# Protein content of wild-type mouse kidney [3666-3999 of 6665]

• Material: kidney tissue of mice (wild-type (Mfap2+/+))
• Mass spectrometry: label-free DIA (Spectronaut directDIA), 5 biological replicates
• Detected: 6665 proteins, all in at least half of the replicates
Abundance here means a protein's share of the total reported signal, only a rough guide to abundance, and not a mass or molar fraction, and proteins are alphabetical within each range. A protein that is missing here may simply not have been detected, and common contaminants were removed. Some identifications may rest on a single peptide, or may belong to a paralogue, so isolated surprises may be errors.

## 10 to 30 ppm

| gene | accession | name |
| --- | --- | --- |
| Abhd12 | Q99LR1 | Lysophosphatidylserine lipase ABHD12 |
| Abhd5 | Q9DBL9 | 1-acylglycerol-3-phosphate O-acyltransferase ABHD5 |
| Abi1 | Q8CBW3 | Abl interactor 1 |
| Acacb | E9Q4Z2 | Acetyl-CoA carboxylase 2 |
| Aebp1 | Q640N1 | Adipocyte enhancer-binding protein 1 |
| Afg2a | Q3UMC0 | ATPase family gene 2 protein homolog A |
| Ago2 | Q8CJG0 | Protein argonaute-2 |
| Aktip | Q64362 | AKT-interacting protein |
| Aldh1a7 | O35945 | Aldehyde dehydrogenase, cytosolic 1 |
| Alg11 | Q3TZM9 | GDP-Man:Man(3)GlcNAc(2)-PP-Dol alpha-1,2-mannosyltransferase |
| Alox12 | P39655 | Polyunsaturated fatty acid lipoxygenase ALOX12 |
| Ankrd17 | Q99NH0 | Ankyrin repeat domain-containing protein 17 |
| Ano10 | Q8BH79 | Anoctamin-10 |
| Antkmt | Q501J2 | Adenine nucleotide translocase lysine N-methyltransferase |
| Apbb2 | Q9DBR4 | Amyloid beta precursor protein binding family B member 2 |
| Aplp2 | Q06335 | Amyloid beta precursor like protein 2 |
| App | P12023 | Amyloid-beta precursor protein |
| Arfip2 | Q8K221 | Arfaptin-2 |
| Arhgap18 | Q8K0Q5 | Rho GTPase-activating protein 18 |
| Arhgap5 | P97393 | Rho GTPase-activating protein 5 |
| Arl6ip5 | Q8R5J9 | PRA1 family protein 3 |
| Asap1 | Q9QWY8 | Arf-GAP with SH3 domain, ANK repeat and PH domain-containing protein 1 |
| Ate1 | Q9Z2A5 | Arginyl-tRNA--protein transferase 1 |
| Atf1/Creb1 | P81269 | Cyclic AMP-dependent transcription factor ATF-1 |
| Atp2c1 | Q80XR2 | Calcium-transporting ATPase type 2C member 1 |
| Atp6v0a2 | P15920 | V-type proton ATPase 116 kDa subunit a 2 |
| Atxn2l | Q7TQH0 | Ataxin-2-like protein |
| Bco2 | Q99NF1 | Carotenoid-cleaving dioxygenase, mitochondrial |
| Bet1 | O35623 | BET1 homolog |
| Bicd2 | Q921C5 | Protein bicaudal D homolog 2 |
| Bloc1s2 | Q9CWG9 | Biogenesis of lysosome-related organelles complex 1 subunit 2 |
| Bpnt2 | Q80V26 | Golgi-resident adenosine 3',5'-bisphosphate 3'-phosphatase |
| Bud31 | Q6PGH1 | Protein BUD31 homolog |
| Camlg | P49070 | Guided entry of tail-anchored proteins factor CAMLG |
| Cbx1 | P83917 | Chromobox protein homolog 1 |
| Cc2d1a | Q8K1A6 | Coiled-coil and C2 domain-containing protein 1A |
| Cd81 | P35762 | CD81 antigen |
| Cd93 | O89103 | Complement component C1q receptor |
| Cdc42ep1 | Q91W92 | Cdc42 effector protein 1 |
| Cdk18 | Q04899 | Cyclin-dependent kinase 18 |
| Cdk6 | Q64261 | Cyclin-dependent kinase 6 |
| Cdkal1 | Q91WE6 | Threonylcarbamoyladenosine tRNA methylthiotransferase |
| Cenpe | Q6RT24 | Centromere-associated protein E |
| Cept1 | Q8BGS7 | Choline/ethanolaminephosphotransferase 1 |
| Cgn | P59242 | Cingulin |
| Chmp6 | P0C0A3 | Charged multivesicular body protein 6 |
| Chtop | Q9CY57 | Chromatin target of PRMT1 protein |
| Cir1 | Q9DA19 | Corepressor interacting with RBPJ 1 |
| Clasp1 | Q80TV8 | CLIP-associating protein 1 |
| Cldn1 | O88551 | Claudin-1 |
| Cldn2 | O88552 | Claudin-2 |
| Cmah | Q61419 | Cytidine monophosphate-N-acetylneuraminic acid hydroxylase |
| Cnbp | P53996 | CCHC-type zinc finger nucleic acid binding protein |
| COA4 | Q8BT51 | Cytochrome c oxidase assembly factor 4 homolog, mitochondrial |
| Commd2 | Q8BXC6 | COMM domain-containing protein 2 |
| Commd4 | Q9CQ02 | COMM domain-containing protein 4 |
| Commd6 | Q3V4B5 | COMM domain-containing protein 6 |
| Cops7b | Q8BV13 | COP9 signalosome complex subunit 7b |
| Coq10b | Q3THF9 | Coenzyme Q-binding protein COQ10 homolog B, mitochondrial |
| Coq6 | Q8R1S0 | Ubiquinone biosynthesis monooxygenase COQ6, mitochondrial |
| Cpsf1 | Q9EPU4 | Cleavage and polyadenylation specificity factor subunit 1 |
| Cpsf7 | Q8BTV2 | Cleavage and polyadenylation specificity factor subunit 7 |
| Creld2 | Q9CYA0 | Protein disulfide isomerase Creld2 |
| Cspg4 | Q8VHY0 | Chondroitin sulfate proteoglycan 4 |
| Ctif | Q6PEE2 | CBP80/20-dependent translation initiation factor |
| Cul2 | Q9D4H8 | Cullin-2 |
| Cxadr | P97792 | Coxsackievirus and adenovirus receptor homolog |
| Cyp24a1 | Q64441 | 1,25-dihydroxyvitamin D(3) 24-hydroxylase, mitochondrial |
| Dapk3 | O54784 | Death-associated protein kinase 3 |
| Dcakd | Q8BHC4 | Dephospho-CoA kinase domain-containing protein |
| Ddo | Q922Z0 | D-aspartate oxidase |
| Dennd4c | A6H8H2 | DENN domain-containing protein 4C |
| Dennd5b | A2RSQ0 | DENN domain-containing protein 5B |
| Depdc7 | Q91WS7 | DEP domain-containing protein 7 |
| Dhx29 | Q6PGC1 | ATP-dependent RNA helicase DHX29 |
| Dlg3 | P70175 | Disks large homolog 3 |
| Dlgap4 | B1AZP2 | Disks large-associated protein 4 |
| Dnaja4 | Q9JMC3 | DnaJ homolog subfamily A member 4 |
| Dnajc1 | Q61712 | DnaJ homolog subfamily C member 1 |
| Dnajc12 | Q9R022 | DnaJ homolog subfamily C member 12 |
| Dock8 | Q8C147 | Dedicator of cytokinesis protein 8 |
| Dusp12 | Q9D0T2 | Dual specificity protein phosphatase 12 |
| Dync2li1 | Q8K0T2 | Cytoplasmic dynein 2 light intermediate chain 1 |
| Egf | P01132 | Pro-epidermal growth factor |
| Eif1ad | Q3THJ3 | Probable RNA-binding protein EIF1AD |
| Elp2 | Q91WG4 | Elongator complex protein 2 |
| Emd | O08579 | Emerin |
| Eml4 | Q3UMY5 | Echinoderm microtubule-associated protein-like 4 |
| Enpp4 | Q8BTJ4 | Bis(5'-adenosyl)-triphosphatase enpp4 |
| Epn2 | Q8CHU3 | Epsin-2 |
| Ergic2 | Q9CR89 | Endoplasmic reticulum-Golgi intermediate compartment protein 2 |
| Exosc8 | Q9D753 | Exosome complex component RRP43 |
| Fads6 | Q80UG1 | Fatty acid desaturase 6 |
| Fam210b | Q9D8B6 | Protein FAM210B, mitochondrial |
| Fam3c | Q91VU0 | Protein FAM3C |
| Fau | P62862 | Ubiquitin-like FUBI-ribosomal protein eS30 fusion protein |
| Fgf1 | P61148 | Fibroblast growth factor 1 |
| Fhip2a | Q8CDM8 | FHF complex subunit HOOK interacting protein 2A |
| Fhl3 | Q9R059 | Four and a half LIM domains protein 3 |
| Fkbp9 | Q9Z247 | Peptidyl-prolyl cis-trans isomerase FKBP9 |
| Fnbp1l | Q8K012 | Formin-binding protein 1-like |
| Gapvd1 | Q6PAR5 | GTPase-activating protein and VPS9 domain-containing protein 1 |
| Gcc2 | Q8CHG3 | GRIP and coiled-coil domain-containing protein 2 |
| Gemin5 | Q8BX17 | Gem-associated protein 5 |
| Gigyf2 | Q6Y7W8 | GRB10-interacting GYF protein 2 |
| Gm11992 | Q5SS90 | Uncharacterized protein C7orf57 homolog |
| Gmds | Q8K0C9 | GDP-mannose 4,6 dehydratase |
| Gmfg | Q9ERL7 | Glia maturation factor gamma |
| Gpat3 | Q8C0N2 | Glycerol-3-phosphate acyltransferase 3 |
| Gtf2b | P62915 | Transcription initiation factor IIB |
| Gtf2f2 | Q8R0A0 | General transcription factor IIF subunit 2 |
| Gtpbp4 | Q99ME9 | GTP-binding protein 4 |
| Hexim1 | Q8R409 | Protein HEXIM1 |
| Hnf1b | P27889 | Hepatocyte nuclear factor 1-beta |
| Hsd17b2 | P51658 | Estradiol 17-beta-dehydrogenase 2 |
| Hsd3b1 | P24815 | 3 beta-hydroxysteroid dehydrogenase/Delta 5-->4-isomerase type 1 |
| Hspa2 | P17156 | Heat shock-related 70 kDa protein 2 |
| Iap | P03975 | IgE-binding protein |
| Ifi205a | Q8CGE8 | Interferon-activable protein 205-A |
| Igf1r | Q60751 | Insulin-like growth factor 1 receptor |
| Ighg1 | P01868 | Ig gamma-1 chain C region secreted form |
| Igsf1 | Q7TQA1 | Immunoglobulin superfamily member 1 |
| Ik | Q9Z1M8 | Protein Red |
| Ints14 | Q8R3P6 | Integrator complex subunit 14 |
| Ints3 | Q7TPD0 | Integrator complex subunit 3 |
| Irf3 | P70671 | Interferon regulatory factor 3 |
| Irf6 | P97431 | Interferon regulatory factor 6 |
| Itfg1 | Q99KW9 | T-cell immunomodulatory protein |
| Itgb2 | P11835 | Integrin beta-2 |
| Itm2c | Q91VK4 | Integral membrane protein 2C |
| Itsn2 | Q9Z0R6 | Intersectin-2 |
| Klc1 | O88447 | Kinesin light chain 1 |
| Lbp | Q61805 | Lipopolysaccharide-binding protein |
| Lias | Q99M04 | Lipoyl synthase, mitochondrial |
| Limch1 | Q3UH68 | LIM and calponin homology domains-containing protein 1 |
| Lman2l | P59481 | VIP36-like protein |
| Lmbrd2 | Q8C561 | G-protein coupled receptor-associated protein LMBRD2 |
| Lpgat1 | Q91YX5 | Acyl-CoA:lysophosphatidylglycerol acyltransferase 1 |
| Lrrc1 | Q80VQ1 | Leucine-rich repeat-containing protein 1 |
| Ltn1 | Q6A009 | E3 ubiquitin-protein ligase listerin |
| Luc7l | Q9CYI4 | Putative RNA-binding protein Luc7-like 1 |
| Maob | Q8BW75 | Amine oxidase [flavin-containing] B |
| Map7 | O88735 | Ensconsin |
| Meak7 | Q8K0P3 | MTOR-associated protein MEAK7 |
| Med25 | Q8VCB2 | Mediator of RNA polymerase II transcription subunit 25 |
| Mettl15 | Q9DCL4 | 12S rRNA N(4)-cytidine methyltransferase METTL15 |
| Mief1 | Q8BGV8 | Mitochondrial dynamics protein MID51 |
| Mios | Q8VE19 | GATOR2 complex protein MIOS |
| Mpv17 | P19258 | Mitochondrial inner membrane protein Mpv17 |
| Mrpl32 | Q9DCI9 | Large ribosomal subunit protein bL32m |
| Mthfs | Q9D110 | 5-formyltetrahydrofolate cyclo-ligase |
| Mtnd5 | P03921 | NADH-ubiquinone oxidoreductase chain 5 |
| Myl1 | P05977 | Myosin light chain 1/3, skeletal muscle isoform |
| Myo19 | Q5SV80 | Unconventional myosin-XIX |
| Myo1h | Q9D6A1 | Unconventional myosin-Ih |
| Myo7a | P97479 | Unconventional myosin-VIIa |
| Naa35 | Q6PHQ8 | N-alpha-acetyltransferase 35, NatC auxiliary subunit |
| Naalad2 | Q9CZR2 | N-acetylated-alpha-linked acidic dipeptidase 2 |
| Ncf1 | Q09014 | Neutrophil cytosol factor 1 |
| Ndufaf5 | A2APY7 | Arginine-hydroxylase NDUFAF5, mitochondrial |
| Nelfcd | Q922L6 | Negative elongation factor D |
| Nelfe | P19426 | Negative elongation factor E |
| Nid1 | P10493 | Nidogen-1 |
| Nol7 | Q9D7Z3 | U3 small nucleolar RNA-associated protein NOL7 |
| Nop2 | Q922K7 | 28S rRNA (cytosine-C(5))-methyltransferase |
| Nos3 | P70313 | Nitric oxide synthase 3 |
| Nphs1 | Q9QZS7 | Nephrin |
| Ntmt1 | Q8R2U4 | N-terminal Xaa-Pro-Lys N-methyltransferase 1 |
| Nup160 | Q9Z0W3 | Nuclear pore complex protein Nup160 |
| Nup54 | Q8BTS4 | Nuclear pore complex protein Nup54 |
| Ocln | Q61146 | Occludin |
| Ogfod3 | Q9D136 | 2-oxoglutarate and iron-dependent oxygenase domain-containing protein 3 |
| Ogfr | Q99PG2 | Opioid growth factor receptor |
| Ooep | Q9CWE6 | Oocyte-expressed protein homolog |
| Os9 | Q8K2C7 | Protein OS-9 |
| Otud1 | Q9CUB6 | OTU domain-containing protein 1 |
| Otulin | Q3UCV8 | Ubiquitin thioesterase otulin |
| Pam | P97467 | Peptidyl-glycine alpha-amidating monooxygenase |
| Pam16 | Q9CQV1 | Mitochondrial import inner membrane translocase subunit TIM16 |
| Paox | Q8C0L6 | Peroxisomal N(1)-acetyl-spermine/spermidine oxidase |
| Pard3 | Q99NH2 | Partitioning defective 3 homolog |
| Parl | Q5XJY4 | Presenilin-associated rhomboid-like protein, mitochondrial |
| Patl1 | Q3TC46 | Protein PAT1 homolog 1 |
| Pbdc1 | Q9D0B6 | Protein PBDC1 |
| Pbx1 | P41778 | Pre-B-cell leukemia transcription factor 1 |
| Pcm1 | Q9R0L6 | Pericentriolar material 1 protein |
| Pcnp | Q6P8I4 | PEST proteolytic signal-containing nuclear protein |
| Pcnt | P48725 | Pericentrin |
| Pcolce | Q61398 | Procollagen C-endopeptidase enhancer 1 |
| Pcsk1 | P63239 | Neuroendocrine convertase 1 |
| Pdk1 | Q8BFP9 | [Pyruvate dehydrogenase (acetyl-transferring)] kinase isozyme 1, mitochondrial |
| Pdzd11 | Q9CZG9 | PDZ domain-containing protein 11 |
| Pgghg | Q8BP56 | Protein-glucosylgalactosylhydroxylysine glucosidase |
| Pggt1b | Q8BUY9 | Geranylgeranyl transferase type-1 subunit beta |
| Pkn1 | P70268 | Serine/threonine-protein kinase N1 |
| Plau | P06869 | Urokinase-type plasminogen activator |
| Plbd2 | Q3TCN2 | Putative phospholipase B-like 2 |
| Plekha2 | Q9ERS5 | Pleckstrin homology domain-containing family A member 2 |
| Pnpla2 | Q8BJ56 | Patatin-like phospholipase domain-containing protein 2 |
| Pon1 | P52430 | Serum paraoxonase/arylesterase 1 |
| Ppcdc | Q8BZB2 | Phosphopantothenoylcysteine decarboxylase |
| Ppfia2 | Q8BSS9 | Liprin-alpha-2 |
| Ppm1k | Q8BXN7 | Protein phosphatase Mn(2+)-dependent 1K |
| Ppp1r12b | Q8BG95 | Protein phosphatase 1 regulatory subunit 12B |
| Pqbp1 | Q91VJ5 | Polyglutamine-binding protein 1 |
| Prkcb | P68404 | Protein kinase C beta type |
| Prkcd | P28867 | Protein kinase C delta type |
| Prmt3 | Q922H1 | Protein arginine N-methyltransferase 3 |
| Prpf3 | Q922U1 | U4/U6 small nuclear ribonucleoprotein Prp3 |
| Psen1 | P49769 | Presenilin-1 |
| Psmb8 | P28063 | Proteasome subunit beta type-8 |
| Psph | Q99LS3 | Phosphoserine phosphatase |
| Ptbp2 | Q91Z31 | Polypyrimidine tract-binding protein 2 |
| Ptpn1 | P35821 | Tyrosine-protein phosphatase non-receptor type 1 |
| Ptpn11 | P35235 | Tyrosine-protein phosphatase non-receptor type 11 |
| Ptprg | Q05909 | Receptor-type tyrosine-protein phosphatase gamma |
| Pum1 | Q80U78 | Pumilio homolog 1 |
| Pus1 | Q9WU56 | Pseudouridylate synthase 1 homolog |
| Pycr2 | Q922Q4 | Pyrroline-5-carboxylate reductase 2 |
| Q8C0X8 | Q8C0X8 | Sperm motility kinase X |
| Rab12 | P35283 | Ras-related protein Rab-12 |
| Rab32 | Q9CZE3 | Ras-related protein Rab-32 |
| Rab33b | O35963 | Ras-related protein Rab-33B |
| Raf1 | Q99N57 | RAF proto-oncogene serine/threonine-protein kinase |
| Ranbp9 | P69566 | Ran-binding protein 9 |
| Rapgef3 | Q8VCC8 | Rap guanine nucleotide exchange factor 3 |
| Rbm17 | Q8JZX4 | Splicing factor 45 |
| Rcn3 | Q8BH97 | Reticulocalbin-3 |
| Rdh11 | Q9QYF1 | Retinol dehydrogenase 11 |
| Rfk | Q8CFV9 | Riboflavin kinase |
| Rimoc1 | Q8BR90 | RAB7A-interacting MON1-CCZ1 complex subunit 1 |
| Rnf114 | Q9ET26 | E3 ubiquitin-protein ligase RNF114 |
| Rnf115 | Q9D0C1 | E3 ubiquitin-protein ligase RNF115 |
| Rnf13 | O54965 | E3 ubiquitin-protein ligase RNF13 |
| Rnf181 | Q9CY62 | E3 ubiquitin-protein ligase RNF181 |
| Rnf20 | Q5DTM8 | E3 ubiquitin-protein ligase BRE1A |
| Rpl32-ps | P17932 | Putative large ribosomal subunit protein eL32' |
| Rprd1a | Q8VDS4 | Regulation of nuclear pre-mRNA domain-containing protein 1A |
| Rps29 | P62274 | Small ribosomal subunit protein uS14 |
| Rrm2b | Q6PEE3 | Ribonucleoside-diphosphate reductase subunit M2 B |
| Rtkn | Q8C6B2 | Rhotekin |
| Rwdd4 | Q9CPR1 | RWD domain-containing protein 4 |
| S100a4 | P07091 | Protein S100-A4 |
| S100a9 | P31725 | Protein S100-A9 |
| Sbno1 | Q689Z5 | Protein strawberry notch homolog 1 |
| Sccpdh | Q8R127 | Saccharopine dehydrogenase-like oxidoreductase |
| Sdf2l1 | Q9ESP1 | Stromal cell-derived factor 2-like protein 1 |
| Selenbp2 | Q63836 | Selenium-binding protein 2 |
| Selenof | Q9ERR7 | Selenoprotein F |
| Sema4b | Q62179 | Semaphorin-4B |
| Serinc3 | Q9QZI9 | Serine incorporator 3 |
| Sh3kbp1 | Q8R550 | SH3 domain-containing kinase-binding protein 1 |
| Sik3 | Q6P4S6 | Serine/threonine-protein kinase SIK3 |
| Slc19a1 | P41438 | Reduced folate transporter |
| Slc1a1 | P51906 | Excitatory amino acid transporter 3 |
| Slc25a24 | Q8BMD8 | Mitochondrial adenyl nucleotide antiporter SLC25A24 |
| Slc38a10 | Q5I012 | Solute carrier family 38 member 10 |
| Slc6a20b | O88575 | Sodium- and chloride-dependent transporter XTRP3B |
| Slco2a1 | Q9EPT5 | Solute carrier organic anion transporter family member 2A1 |
| Slco4c1 | Q8BGD4 | Solute carrier organic anion transporter family member 4C1 |
| Slfn5 | Q8CBA2 | Schlafen family member 5 |
| Smad4 | P97471 | Mothers against decapentaplegic homolog 4 |
| Smchd1 | Q6P5D8 | Structural maintenance of chromosomes flexible hinge domain-containing protein 1 |
| Smndc1 | Q8BGT7 | Survival of motor neuron-related-splicing factor 30 |
| Snx15 | Q91WE1 | Sorting nexin-15 |
| Spcs1 | Q9D958 | Signal peptidase complex subunit 1 |
| Spg21 | Q9CQC8 | Maspardin |
| Spint1 | Q9R097 | Kunitz-type protease inhibitor 1 |
| Spns1 | Q8R0G7 | Protein spinster homolog 1 |
| Spon1 | Q8VCC9 | Spondin-1 |
| Srd5a3 | Q9WUP4 | Polyprenal reductase |
| Srebf2 | Q3U1N2 | Sterol regulatory element-binding protein 2 |
| Srrm1 | Q52KI8 | Serine/arginine repetitive matrix protein 1 |
| Stk25 | Q9Z2W1 | Serine/threonine-protein kinase 25 |
| Stx12 | Q9ER00 | Syntaxin-12 |
| Stx4 | P70452 | Syntaxin-4 |
| Sumf1 | Q8R0F3 | Formylglycine-generating enzyme |
| Sumo2 | P61957 | Small ubiquitin-related modifier 2 |
| Swap70 | Q6A028 | Switch-associated protein 70 |
| Sympk | Q80X82 | Symplekin |
| Taok3 | Q8BYC6 | Serine/threonine-protein kinase TAO3 |
| Tapbp | Q9R233 | Tapasin |
| Tbc1d8b | A3KGB4 | TBC1 domain family member 8B |
| Tbcel | Q8C5W3 | Tubulin-specific chaperone cofactor E-like protein |
| Tdrd7 | Q8K1H1 | Tudor domain-containing protein 7 |
| Tent4b | Q68ED3 | Terminal nucleotidyltransferase 4B |
| Tep1 | P97499 | Telomerase protein component 1 |
| Thap4 | Q6P3Z3 | Peroxynitrite isomerase THAP4 |
| Them6 | Q80ZW2 | Protein THEM6 |
| Timd2 | Q8R183 | T-cell immunoglobulin and mucin domain-containing protein 2 |
| Timp3 | P39876 | Metalloproteinase inhibitor 3 |
| Tma16 | Q9CR02 | Translation machinery-associated protein 16 |
| Tmem120a | Q8C1E7 | Transmembrane protein 120A |
| Tmem43 | Q9DBS1 | Transmembrane protein 43 |
| Tmem9 | Q9CR23 | Proton-transporting V-type ATPase complex assembly regulator TMEM9 |
| Togaram1 | Q6A070 | TOG array regulator of axonemal microtubules protein 1 |
| Top2b | Q64511 | DNA topoisomerase 2-beta |
| Tor1b | Q9ER41 | Torsin-1B |
| Tradd | Q3U0V2 | Tumor necrosis factor receptor type 1-associated DEATH domain protein |
| Trappc2l | Q9JME7 | Trafficking protein particle complex subunit 2-like protein |
| Trim16 | Q99PP9 | Tripartite motif-containing protein 16 |
| Trim33 | Q99PP7 | E3 ubiquitin-protein ligase TRIM33 |
| Trmt1l | A2RSY6 | tRNA (guanine(27)-N(2))-dimethyltransferase |
| Tspan33 | Q8R3S2 | Tetraspanin-33 |
| Tspan4 | Q9DCK3 | Tetraspanin-4 |
| Tstd3 | Q9D0B5 | Thiosulfate sulfurtransferase/rhodanese-like domain-containing protein 3 |
| Ttll12 | Q3UDE2 | Tubulin--tyrosine ligase-like protein 12 |
| Tut7 | Q5BLK4 | Terminal uridylyltransferase 7 |
| Tyw1 | Q8BJM7 | S-adenosyl-L-methionine-dependent tRNA 4-demethylwyosine synthase TYW1 |
| Ubr1 | O70481 | E3 ubiquitin-protein ligase UBR1 |
| Ubr2 | Q6WKZ8 | E3 ubiquitin-protein ligase UBR2 |
| Ubxn6 | Q99PL6 | UBX domain-containing protein 6 |
| Ugt2a3 | Q8BWQ1 | UDP-glucuronosyltransferase 2A3 |
| Urod | P70697 | Uroporphyrinogen decarboxylase |
| Usp15 | Q8R5H1 | Ubiquitin carboxyl-terminal hydrolase 15 |
| Vamp2 | P63044 | Vesicle-associated membrane protein 2 |
| Vamp7 | P70280 | Vesicle-associated membrane protein 7 |
| Vars2 | Q3U2A8 | Valine--tRNA ligase, mitochondrial |
| Vps37c | Q8R105 | Vacuolar protein sorting-associated protein 37C |
| Vps51 | Q3UVL4 | Vacuolar protein sorting-associated protein 51 homolog |
| Vps52 | Q8C754 | Vacuolar protein sorting-associated protein 52 homolog |
| Wdr81 | Q5ND34 | WD repeat-containing protein 81 |
| Wdr91 | Q7TMQ7 | WD repeat-containing protein 91 |
| Wwp1 | Q8BZZ3 | NEDD4-like E3 ubiquitin-protein ligase WWP1 |
| Xrcc5 | P27641 | X-ray repair cross-complementing protein 5 |
| Ythdf2 | Q91YT7 | YTH domain-containing family protein 2 |
| Zbtb20 | Q8K0L9 | Zinc finger and BTB domain-containing protein 20 |
| Zc3h11a | Q6NZF1 | Zinc finger CCCH domain-containing protein 11A |
| Zfand2b | Q91X58 | AN1-type zinc finger protein 2B |
| Zfp36l1 | P23950 | mRNA decay activator protein ZFP36L1 |
| Zfr | O88532 | Zinc finger RNA-binding protein |
| Znf638 | Q61464 | Zinc finger protein 638 |
| Znrd2 | P56873 | Protein ZNRD2 |
| Zzef1 | Q5SSH7 | Zinc finger ZZ-type and EF-hand domain-containing protein 1 |